**Polar metabolites in frontal cortex of wild-type mice given saline**

Frontal cortex was taken from adult wild-type mice that served as littermate controls in a study of a C9orf72 repeat-expansion model of ALS and frontotemporal dementia. The mice received saline injections twice weekly for six weeks and were perfused with cold saline before the tissue was removed. Polar metabolites were extracted in cold methanol and measured by targeted hydrophilic-interaction LC-MS against a library of chemical standards.

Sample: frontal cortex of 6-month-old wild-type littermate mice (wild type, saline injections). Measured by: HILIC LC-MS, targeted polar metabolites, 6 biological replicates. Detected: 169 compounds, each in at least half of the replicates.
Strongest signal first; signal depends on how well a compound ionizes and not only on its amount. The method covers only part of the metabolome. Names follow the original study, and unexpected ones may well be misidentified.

Creatine; N-Acetylaspartic acid; Glutamic acid; Lactic acid; Glutamine; Phosphorylcholine; Adenosine; Carnitine; Taurine; Acetylcarnitine; Malic acid; Betaine; Choline; Glycerophosphocholine; Creatinine; AMP; Proline; Hypoxanthine.
Glutathione; Nicotinamide; Aspartic acid; Citric acid; Phosphoethanolamine; Adenine; Arginine; myo-Inositol; Leucine; Pyroglutamic acid; Threonine; Inosine; Xanthine; Phenylalanine; Succinic acid; Valine; N6,N6,N6-Trimethyllysine; Fumaric acid.
Carnosine; D-2-Hydroxyglutaric acid; Methionine; Uridine; Alanine; N-Acetylaspartylglutamic acid; Histidine; CAR 3:0; Acetylcholine; Isoleucine; Lysine; Pantothenic acid; Serine; GMP; Homoserine; Ribulose 5-phosphate; Cytidine; cis-Aconitic acid.
Citrulline; 4-Trimethylammoniobutanoic acid; Tyrosine; CAR 4:0; Glycerol 3-phosphate; Uracil; 3-Hydroxy-3-methylglutaric acid; 3-Methylhistidine; Asparagine; S-Adenosylmethionine; IMP; UDP-N-acetylglucosamine; ADP; Urocanic acid; Pipecolic acid; Glucose 6-phosphate; NAD+; Ribose 5-phosphate.
UDP-glucose; CDP-choline; N-Acetylglutamic acid; 2-Oxoglutaric acid; Tryptophan; Gluconic acid; Guanosine; N-Acetylmethionine; 2-Hydroxyvaleric acid; Glyceric acid; CDP-ethanolamine; 1-Methylnicotinamide; Glycine; Aminoadipic acid; Orotic acid; GDP; Cystathionine; Galactonic acid.
Guanine; Glucose; Glutathione disulfide; CAR 5:0; Uric acid; S-Adenosylhomocysteine; Pyruvic acid; CMP; Fructose 6-phosphate; Sedoheptulose 7-phosphate; UMP; 2-Hydroxycaproic acid; Phosphoenolpyruvic acid; Ornithine; N-Acetylalanine; Thiamine; Caprylic acid; N-Acetylglutamine.
Allantoin; Nicotinamide riboside; N-Acetylglucosamine 1-phosphate; Coenzyme A; Ureidopropionic acid; 3-Phosphoglyceric acid; N6-Acetyllysine; N-Acetylasparagine; Imidazoleacetic acid; ADMA; Thiamine monophosphate; Argininosuccinic acid; GDP-glucose; Hippuric acid; N-Acetylornithine; Fructose; Deoxyuridine; Cytosine.
4-Pyridoxic acid; Deoxyadenosine; Glyceraldehyde 3-phosphate; Ribose; N-Formylmethionine; Thymidine; ATP; Cystine; Hypotaurine; Indoxyl sulfate; ADP-glucose; 6-Phosphogluconic acid; Acetyl-CoA; FAD; Thymine; NMN; Phosphocreatine; CAR 6:0.
Fructose 1,6-bisphosphate; UDP-glucuronic acid; NADP+; UDP; Glucosamine 6-phosphate; Riboflavin; N-Acetylglucosamine; Guanidoacetic acid; GTP; NADH; NADPH; AICAR; cAMP; Carbamoylaspartic acid; Deoxyinosine; Ribulose; Phosphoserine; Kynurenic acid.
Purine; 1-Methyladenosine; Sedoheptulose 1,7-bisphosphate; CDP; Glucuronic acid; 3-Indolepropionic acid; N-Acetyltryptophan.

Creatine, N-acetylaspartate, glutamate, lactate and glutamine lead the list, as expected for brain tissue; N-acetylaspartate is made mainly by neurons. Adenosine, AMP and hypoxanthine rank high while ATP and phosphocreatine rank low, which likely reflects breakdown of high-energy phosphates between euthanasia and freezing rather than the living tissue's energy state.